## Carnosine (entries 1 to 198 of 396)

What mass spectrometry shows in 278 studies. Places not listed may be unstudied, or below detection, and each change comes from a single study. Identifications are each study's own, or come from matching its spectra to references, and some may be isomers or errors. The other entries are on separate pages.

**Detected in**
- blood plasma (Mus musculus)	17 studies
- blood serum (Mus musculus)	17 studies
- liver (Mus musculus)	16 studies
- blood plasma (Homo sapiens)	14 studies
- urine (Homo sapiens)	13 studies
- heart (Mus musculus)	12 studies
- blood serum (Homo sapiens)	7 studies
- feces (Homo sapiens)	7 studies
- gastrocnemius muscle (Mus musculus)	7 studies
- kidney (Mus musculus)	7 studies
- brain (Mus musculus)	6 studies
- K562 cells (Homo sapiens)	5 studies
- hippocampus (Mus musculus)	5 studies
- left ventricle (Homo sapiens)	4 studies
- feces (Mus musculus)	4 studies
- cecal contents (Mus musculus)	4 studies
- spleen (Mus musculus)	4 studies
- blood plasma (Rattus norvegicus)	4 studies
- feces (microbial community with Homo sapiens)	4 studies
- skeletal muscle (Bos taurus)	3 studies
- saliva (Homo sapiens)	3 studies
- retina (Mus musculus)	3 studies
- skeletal muscle (Mus musculus)	3 studies
- CD8+ T cells (Mus musculus)	3 studies
- urine (Mus musculus)	3 studies
- cerebrospinal fluid (Mus musculus)	3 studies
- bone marrow-derived macrophages (Mus musculus)	3 studies
- blood serum (Rattus norvegicus)	3 studies
- hippocampus (Rattus norvegicus)	3 studies
- muscle (Bos taurus)	2 studies
- blood serum (Canis lupus familiaris)	2 studies
- breast cancer cell lines (Homo sapiens)	2 studies
- kidney cancer cell lines (Homo sapiens)	2 studies
- liver cancer cell lines (Homo sapiens)	2 studies
- prostate cancer cell lines (Homo sapiens)	2 studies
- A549 cells (Homo sapiens)	2 studies
- multiple myeloma cells (Homo sapiens)	2 studies
- liver (Homo sapiens)	2 studies
- CAR T cells (Homo sapiens)	2 studies
- blood (Homo sapiens)	2 studies
- right ventricle (Homo sapiens)	2 studies
- MDA-MB-231 cells (Homo sapiens)	2 studies
- HEK293T cells (Homo sapiens)	2 studies
- hypothalamus (Mus musculus)	2 studies
- lung (Mus musculus)	2 studies
- brown adipose tissue (Mus musculus)	2 studies
- cecum (Mus musculus)	2 studies
- frontal cortex (Mus musculus)	2 studies
- cortex (Mus musculus)	2 studies
- liver (Rattus norvegicus)	2 studies
- right ventricle (Rattus norvegicus)	2 studies
- eggs (Aedes albopictus)	1 study
- whole animal (Aphaenogaster picea)	1 study
- whole body (Apis mellifera)	1 study
- buffalo jerky (Bison bison with Piper nigrum)	1 study
- skeletal muscle (Bison bison)	1 study
- beef jerky (Bos taurus)	1 study
- beef muscle (Bos taurus)	1 study
- beef (Bos taurus)	1 study
- ground meat (Bos taurus)	1 study
- adipose tissue (Bos taurus)	1 study
- blood serum (Bos taurus)	1 study
- biceps femoris muscle (Canis lupus familiaris)	1 study
- long digital extensor muscle (Canis lupus familiaris)	1 study
- MDCK cells (Canis lupus familiaris)	1 study
- blood plasma (Canis lupus familiaris)	1 study
- feces (Canis lupus familiaris)	1 study
- blood plasma (Capra hircus)	1 study
- milk (Capra hircus)	1 study
- larva (Danio rerio)	1 study
- cultured cells (Eggerthella lenta)	1 study
- cultured cells (Fusobacterium nucleatum)	1 study
- muscle (Gallus gallus)	1 study
- autonomic ganglia cancer cell lines (Homo sapiens)	1 study
- biliary tract cancer cell lines (Homo sapiens)	1 study
- bone cancer cell lines (Homo sapiens)	1 study
- central nervous system cancer cell lines (Homo sapiens)	1 study
- endometrium cancer cell lines (Homo sapiens)	1 study
- haematopoietic and lymphoid cancer cell lines (Homo sapiens)	1 study
- large intestine cancer cell lines (Homo sapiens)	1 study
- lung cancer cell lines (Homo sapiens)	1 study
- esophagus cancer cell lines (Homo sapiens)	1 study
- ovary cancer cell lines (Homo sapiens)	1 study
- pancreas cancer cell lines (Homo sapiens)	1 study
- pleura cancer cell lines (Homo sapiens)	1 study
- salivary gland cancer cell lines (Homo sapiens)	1 study
- skin cancer cell lines (Homo sapiens)	1 study
- soft tissue cancer cell lines (Homo sapiens)	1 study
- stomach cancer cell lines (Homo sapiens)	1 study
- thyroid cancer cells (Homo sapiens)	1 study
- upper aerodigestive tract cancer cell lines (Homo sapiens)	1 study
- urinary tract cancer cells (Homo sapiens)	1 study
- A549 cells (Homo sapiens with Rickettsia parkeri)	1 study
- PLC cells (Homo sapiens)	1 study
- natural killer cells (Homo sapiens)	1 study
- pancreas (Homo sapiens)	1 study
- sputum (Homo sapiens)	1 study
- pancreatic cyst fluid (Homo sapiens)	1 study
- muscle (Homo sapiens)	1 study
- HT-29 cells (Homo sapiens)	1 study
- skeletal muscle (Homo sapiens)	1 study
- HepG2 cells (Homo sapiens)	1 study
- B-cell ALL cell lines (Homo sapiens)	1 study
- B-cell lymphoma cell lines (Homo sapiens)	1 study
- Ewing sarcoma cell lines (Homo sapiens)	1 study
- T-cell lymphoma cell lines (Homo sapiens)	1 study
- bile duct cancer cell lines (Homo sapiens)	1 study
- chondrosarcoma cell lines (Homo sapiens)	1 study
- colorectal cancer cell lines (Homo sapiens)	1 study
- endometrial cancer cell lines (Homo sapiens)	1 study
- esophageal cancer cell lines (Homo sapiens)	1 study
- giant cell tumor cells (Homo sapiens)	1 study
- glioma cells (Homo sapiens)	1 study
- NSCLC cell lines (Homo sapiens)	1 study
- small cell lung cancer cells (Homo sapiens)	1 study
- Burkitt lymphoma cell lines (Homo sapiens)	1 study
- diffuse large B-cell lymphoma cell lines (Homo sapiens)	1 study
- Hodgkin lymphoma cell lines (Homo sapiens)	1 study
- medulloblastoma cell lines (Homo sapiens)	1 study
- melanoma cell lines (Homo sapiens)	1 study
- mesothelioma cell lines (Homo sapiens)	1 study
- neuroblastoma cell lines (Homo sapiens)	1 study
- osteosarcoma cell lines (Homo sapiens)	1 study
- ovarian cancer cell lines (Homo sapiens)	1 study
- pancreatic cancer cell lines (Homo sapiens)	1 study
- skin fibroblasts (Homo sapiens)	1 study
- cord blood plasma (Homo sapiens)	1 study
- fibroblasts (Homo sapiens)	1 study
- MCF7 cells (Homo sapiens)	1 study
- red blood cells (Homo sapiens)	1 study
- jejunum lumen (Homo sapiens)	1 study
- melanoma xenograft tumor (Homo sapiens with Mus musculus)	1 study
- HK-2 cells (Homo sapiens)	1 study
- 786-O cells (Homo sapiens)	1 study
- 786-M1A cells (Homo sapiens)	1 study
- 786-M2A cells (Homo sapiens)	1 study
- HOG cells (Homo sapiens)	1 study
- intestinal lumen (Homo sapiens)	1 study
- stool (Homo sapiens)	1 study
- neutrophils (Homo sapiens)	1 study
- thyroid (Homo sapiens)	1 study
- ovarian cancer cells (Homo sapiens)	1 study
- cerebrospinal fluid (Homo sapiens)	1 study
- esophagus (Homo sapiens)	1 study
- KURAMOCHI cells (Homo sapiens)	1 study
- primary tumor (Homo sapiens)	1 study
- metastatic tumor (Homo sapiens)	1 study
- tear fluid (Homo sapiens)	1 study
- skin-derived cells (Homo sapiens)	1 study
- U2OS cells (Homo sapiens)	1 study
- pulmonary artery smooth muscle cells (Homo sapiens)	1 study
- lymphoblastoid cells (Homo sapiens)	1 study
- HEK293 cells (Homo sapiens)	1 study
- T cells (Homo sapiens)	1 study
- SEM cells (Homo sapiens)	1 study
- IMR-90 cells (Homo sapiens)	1 study
- H1299 cells (Homo sapiens)	1 study
- clear cell renal cell carcinoma (Homo sapiens)	1 study
- kidney (Homo sapiens)	1 study
- right atrium (Homo sapiens)	1 study
- cerebral cortex (Homo sapiens)	1 study
- cerebellum (Homo sapiens)	1 study
- lymphoblastoid cell lines (Homo sapiens)	1 study
- neural progenitor cells (Homo sapiens)	1 study
- liver (Macaca fascicularis)	1 study
- ground meat (Meleagris gallopavo)	1 study
- esophagus (Mus musculus)	1 study
- muscle (Mus musculus)	1 study
- bone marrow (Mus musculus)	1 study
- hindbrain (Mus musculus)	1 study
- feces (Mus musculus with Bacteroides acidifaciens)	1 study
- feces (Mus musculus with Clostridia)	1 study
- feces (Mus musculus with Escherichia coli)	1 study
- nucleus accumbens (Mus musculus)	1 study
- cecal contents (Mus musculus with Clostridioides difficile)	1 study
- tumor interstitial fluid (Mus musculus)	1 study
- soft tissue sarcoma (Mus musculus)	1 study
- urine (Mus musculus with Bacteroides thetaiotaomicron with Collinsella aerofaciens with Eubacterium rectale with Parabacteroides distasonis with Edwardsiella tarda)	1 study
- urine (Mus musculus with Bacteroides thetaiotaomicron with Collinsella aerofaciens with Eubacterium rectale with Parabacteroides distasonis with Edwardsiella tarda with Clostridium sporogenes)	1 study
- urine (Mus musculus with Bacteroides thetaiotaomicron)	1 study
- urine (Mus musculus with Clostridium sporogenes)	1 study
- urine (Mus musculus with Anaerostipes sp.)	1 study
- urine (Mus musculus with Citrobacter portucalensis)	1 study
- cecal contents (Mus musculus with Bacteroides thetaiotaomicron with Collinsella aerofaciens with Eubacterium rectale with Parabacteroides distasonis with Edwardsiella tarda)	1 study
- cecal contents (Mus musculus with Bacteroides thetaiotaomicron with Collinsella aerofaciens with Eubacterium rectale with Parabacteroides distasonis with Edwardsiella tarda with Clostridium sporogenes)	1 study
- cecal contents (Mus musculus with Bacteroides thetaiotaomicron)	1 study
- cecal contents (Mus musculus with Clostridium sporogenes)	1 study
- cecal contents (Mus musculus with Citrobacter portucalensis)	1 study
- feces (Mus musculus with Bacteroides thetaiotaomicron with Collinsella aerofaciens with Eubacterium rectale with Parabacteroides distasonis with Edwardsiella tarda)	1 study
- feces (Mus musculus with Bacteroides thetaiotaomicron with Collinsella aerofaciens with Eubacterium rectale with Parabacteroides distasonis with Edwardsiella tarda with Clostridium sporogenes)	1 study
- feces (Mus musculus with Bacteroides thetaiotaomicron)	1 study
- feces (Mus musculus with Clostridium sporogenes)	1 study
- blood serum (Mus musculus with Anaerostipes sp.)	1 study
- blood serum (Mus musculus with Citrobacter portucalensis)	1 study
- blood plasma (Mus musculus with Plasmodium chabaudi)	1 study
- medulla (Mus musculus)	1 study
- midbrain (Mus musculus)	1 study
- olfactory bulb (Mus musculus)	1 study